## WBP4, WW domain-binding protein 4 in Gallus gallus [F1NXG2]

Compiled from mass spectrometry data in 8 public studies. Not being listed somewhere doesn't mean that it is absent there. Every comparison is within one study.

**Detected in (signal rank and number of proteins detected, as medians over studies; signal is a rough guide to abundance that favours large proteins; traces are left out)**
- midbrain | rank 1300 of 5800 (1 study)
- bursa of Fabricius (Gallus gallus with Reticuloendotheliosis virus) | rank 1600 of 5600 (1 study)
- liver | rank 1700 of 5300 (1 study)
- DT40 cells | rank 2200 of 6100 (1 study)
- chondrogenic micromass culture | rank 3500 of 5900 (1 study)

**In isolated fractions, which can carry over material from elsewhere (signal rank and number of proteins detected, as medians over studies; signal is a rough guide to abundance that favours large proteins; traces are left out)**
- DT40 cells, chromatin | rank 1700 of 5700 (1 study)

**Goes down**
- day 15 vs day 1 of chondrogenic culture — chondrogenic micromass cultures from chicken embryonic limb bud chondroprogenitor cells — quantified only in Day 1 (n=3)
- day 6 vs day 1 of chondrogenic culture — chondrogenic micromass cultures from chicken embryonic limb bud chondroprogenitor cells — quantified only in Day 1 (n=3)

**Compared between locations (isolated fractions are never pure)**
- migrasomes (collagen) vs cell body — Gallus gallus embryo cells — 1.6x lower (n=3)
- migrasomes (trypsin) vs cell body — Gallus gallus embryo cells — 1.8x lower (n=2)

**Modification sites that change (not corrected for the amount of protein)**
- S273 phosphorylation (F1NXG2): diapause (cold storage at 16 °C for about a week) vs fresh — chicken embryos (blastoderm) — 2.5x lower (n=3)
- S273 phosphorylation (F1NXG2): 4 h incubation at 37.8 °C vs diapause — chicken embryos (blastoderm) — 2.1x higher (n=3)